## Mus musculus Short-chain dehydrogenase/reductase 3 (Dhrs3)

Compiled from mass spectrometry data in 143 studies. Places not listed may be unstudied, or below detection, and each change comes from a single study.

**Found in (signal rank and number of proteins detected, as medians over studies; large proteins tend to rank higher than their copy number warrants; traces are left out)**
* liver-recruited macrophages [no. 790 of 4600 (1 study)]
* gonadal white adipocytes [no. 1300 of 7600 (1 study)]
* hepatoma cells [no. 1400 of 8600 (1 study)]
* pancreatic cancer cells [no. 1600 of 7100 (1 study)]
* kidney tubules [no. 1800 of 6100 (2 studies, 1700 to 1800)]
* brain endothelial cells [no. 1900 of 7200 (1 study)]
* peritoneal macrophages [no. 2200 of 6800 (1 study)]
* visceral adipose tissue [no. 2600 of 8700 (1 study)]
* Hoxb8-derived macrophages [no. 1800 of 4300 (1 study)]
* cultured microglia [no. 2500 of 7000 (1 study)]
* alveolar type 2 cells [no. 1900 of 3700 (1 study)]
* J774A.1 cells [no. 2400 of 5900 (1 study)]
* liver [no. 2300 of 5400 (58 studies, middle half 1900 to 2800)]
* hepatocytes [no. 2600 of 6600 (3 studies, 1800 to 3000)]
* nucleus pulposus [no. 2100 of 4300 (1 study)]
* kidney [no. 2500 of 5800 (18 studies, middle half 2300 to 2800)]
* thoracic aorta [no. 3000 of 7900 (1 study)]
* IMG microglial cells [no. 2900 of 7700 (2 studies, 2500 to 3400)]
* late 2-cell embryo [no. 2500 of 5200 (2 studies, 2200 to 2900)]
* pancreas [no. 3100 of 7400 (2 studies, 2700 to 3600)]
* subcutaneous adipose tissue [no. 3400 of 8700 (1 study)]
* adipose tissue [no. 2900 of 6500 (1 study)]
* gastric epithelial cells [no. 2400 of 4400 (1 study)]
* MII oocytes [no. 2700 of 5200 (2 studies, 2300 to 3000)]
* bone marrow-derived macrophages [no. 3000 of 6300 (6 studies, 1700 to 4000)]
* late 1-cell embryo [no. 2700 of 5200 (2 studies, 2400 to 3100)]
* macrophages [no. 2900 of 5500 (2 studies, 2400 to 3300)]
* colon epithelial cells [no. 3500 of 7300 (2 studies, 2700 to 4200)]
* immortalized macrophages [no. 2900 of 4900 (1 study)]
* oocytes [no. 2500 of 3700 (1 study)]
* C2C12 cells [no. 3200 of 6100 (2 studies, 2900 to 3500)]
* intestinal organoids [no. 2800 of 4600 (1 study)]
* peritoneal mast cells [no. 2900 of 4700 (1 study)]
* proximal colon [no. 3200 of 5900 (1 study)]
* AML12 cells [no. 2700 of 4100 (1 study)]
* epididymal white adipose tissue [no. 3300 of 6200 (3 studies, 2700 to 3900)]
* intestinal epithelial cells [no. 3600 of 7300 (1 study)]
* brown adipose tissue [no. 3400 of 6000 (4 studies, 3200 to 4200)]
* iKras PDAC cells [no. 3100 of 5100 (1 study)]
* podocytes [no. 3900 of 7400 (1 study)]
* peritoneal exudate cells [no. 3200 of 4700 (1 study)]
* colon [no. 4500 of 8800 (3 studies, 3600 to 4700)]
* small intestine [no. 4000 of 6900 (1 study)]
* lung [no. 4200 of 7400 (8 studies, middle half 3500 to 4700)]
* ovary [no. 3800 of 5900 (1 study)]
* stomach [no. 4400 of 7700 (2 studies, 3600 to 5100)]
* subcutaneous white adipose tissue [no. 4100 of 6900 (2 studies, 3300 to 5000)]
* tenocytes [no. 3900 of 6200 (1 study)]
* spleen [no. 4400 of 7600 (2 studies, 4000 to 4800)]
* embryonic fibroblasts [no. 4700 of 8500 (2 studies, 4500 to 4900)]
* microglia [no. 4300 of 7200 (4 studies, 3800 to 6500)]
* lung adenocarcinoma cells [no. 3800 of 5500 (1 study)]
* N9 microglia [no. 4100 of 6300 (1 study)]
* distal colon [no. 4100 of 6000 (1 study)]
* fibroblasts [no. 4700 of 7900 (1 study)]
* gonadal adipose tissue [no. 4300 of 6400 (1 study)]
* glomeruli [no. 5400 of 9700 (1 study)]
* spinal cord macrophages [no. 5100 of 8400 (1 study)]
* large intestine [no. 4800 of 7300 (1 study)]
* forebrain [no. 4900 of 7600 (1 study)]
* brain [no. 5600 of 9500 (2 studies, 5400 to 5800)]

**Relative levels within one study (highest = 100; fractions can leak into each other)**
* cultured microglia 100, microglia 25, BV-2 cells 4
* kidney 100, liver 89, brain 26
* kidney 100, stomach 62, liver 62, spleen 61, down to large intestine 34
* fractions of 4T1 cells: 2800 g pellet 100, large extracellular vesicles 37

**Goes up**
* Compound 27 Elovl1 inhibitor (7 days) vs vehicle [membrane fraction of bone marrow cells from INR leukemic mice co-cultured with bone marrow endothelial cells]: 1.7x (n=3)
* wild-type C. rodentium-attached cells (6 dpi) vs uninfected [EpCAM+ colonic epithelial cells sorted from distal colon of C57BL/6 mice]: 1.8x (n=3)
* CRM12 C. rodentium-attached cells (6 dpi) vs uninfected [EpCAM+ colonic epithelial cells sorted from distal colon of C57BL/6 mice]: 1.6x (n=3)
* 50 nM rapamycin (40 h) vs DMSO in Ctu1 knockout cells [mouse EPP2 pancreatic cancer cells with doxycycline-induced Cas9]: 4.1x (n=5)
* 50 nM rapamycin (40 h) vs DMSO in Elp3 knockout cells [mouse EPP2 pancreatic cancer cells with doxycycline-induced Cas9]: 2.3x (n=5)
* interleukin-4 (24 h) vs untreated, in Kdm5b knockout cells [immortalized adult-derived mouse microglial (IMG) cells]: 1.6x (n=3)
* wild-type Citrobacter rodentium infection vs uninfected [intestinal epithelial cells isolated from the colon of mice]: 1.4x (n=2)
* differentiated enterocyte-like state (Wnt inhibition with IWP-2) vs crypt-like state (Wnt stimulation with CHIR99021) [mini-gut organoids grown from mouse Lgr5+ intestinal stem cells in Matrigel]: 2.1x (n=3)
* differentiated (Wnt inhibition, IWP-2) vs crypt-like (Wnt stimulation, CHIR99021) [mini-gut organoids grown in Matrigel from mouse Lgr5+ intestinal stem cells]: 2.1x (n=3)
* 4 weeks vs 1 week of age [kidney of C57BL/6J mice]: 2.3x (n=10)
* APP NL-G-F knock-in vs wild type, 12 months old [CD11b-positive microglia isolated from cerebrum of mice]: 1.7x (n=3)
* spared nerve injury vs sham surgery, 7 days after [sciatic nerve of 4-week-old female mice]: 2.1x (n=6)

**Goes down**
* GATA-2 -77 enhancer mutant vs wild type [FACS-sorted blood progenitor cells from mice]: 4.8x (n=3)
* LPS (10 ng/ml, 24 h) vs untreated [bone marrow-derived macrophages differentiated in vitro with M-CSF from C57BL/6J mice]: 3x (n=4)
* T-cadherin siRNA vs control siRNA [C2C12 mouse myotubes]: 2x (n=4)
* Kras G12D induction (doxycycline 24 h) vs uninduced [mouse iKras pancreatic ductal adenocarcinoma cells]: 3.2x (n=2)
* unilateral ureteral obstruction vs sham operation [kidney of adult mice]: 1.7x (n=5)
* sepsis-associated acute kidney injury vs sepsis without kidney injury, both 24 h after LPS [kidney of adult male C57BL/6 mice]: 1.6x (n=6)
* ischemia-reperfusion injury vs sham, both on control diet [kidney of male mice]: 1.7x (n=3)
* hepatocyte Tsc1 knockout with RagA GTP vs wild type [livers of adult female mice after 24 h fasting]: 1.4x (n=4)
* liver-specific Lonp1 knockout vs wild type [liver of mice]: 2.4x (n=3)
* 32 °C vs 37 °C, both in 350 mOsm/l medium [quiescent primary lung fibroblasts from mice, grown to confluence in culture]: 1.6x (n=2)
* LPS (100 ng/ml, 24 h) vs untrained [macrophages differentiated in culture from mouse Hoxb8 progenitors with M-CSF]: 4x (n=4)
* poly(I:C) (10 µg/ml, 24 h) vs untrained [macrophages differentiated in culture from mouse Hoxb8 progenitors with M-CSF]: 4.4x (n=4)

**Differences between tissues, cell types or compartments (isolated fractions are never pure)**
* kidney vs brain [Mus musculus]: 3.8x higher (n=2)
* kidney vs liver, ZT4 [Mus musculus nuclear extract]: 1.9x lower (n=3)
* kidney vs liver, ZT7 [Mus musculus nuclear extract]: 1.5x lower (n=3)
* liver vs brain [Mus musculus]: 3.4x higher (n=2)
* lung vs kidney [Mus musculus]: quantified only in kidney (n=3)
* lung vs liver, ZT7 [Mus musculus nuclear extract]: 2.3x lower (n=3)